== Prefrontal cortex proteome of Sh3rf3 knockout versus wild-type mice ==

SH3RF3 is a RING-finger E3 ubiquitin ligase with SH3 domains that acts as a scaffold in signalling pathways and has been linked to synaptic regulation and autism spectrum disorder. Prefrontal cortex from Sh3rf3 knockout and wild-type mice was compared by TMT-labelled quantitative proteomics.

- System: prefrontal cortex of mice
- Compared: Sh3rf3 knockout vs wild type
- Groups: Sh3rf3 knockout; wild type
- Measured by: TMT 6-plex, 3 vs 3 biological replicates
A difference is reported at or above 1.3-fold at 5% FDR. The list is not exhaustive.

Of 6430 proteins compared, 1 was higher and none lower in “Sh3rf3 knockout” than in “wild type”.

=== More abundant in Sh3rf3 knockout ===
- E3 ubiquitin-protein ligase MYCBP2 (Mycbp2) [1.4×]

One protein passes the threshold in the knockout cortex. That protein, MYCBP2, is a large E3 ubiquitin ligase known for roles in axon growth and synapse formation.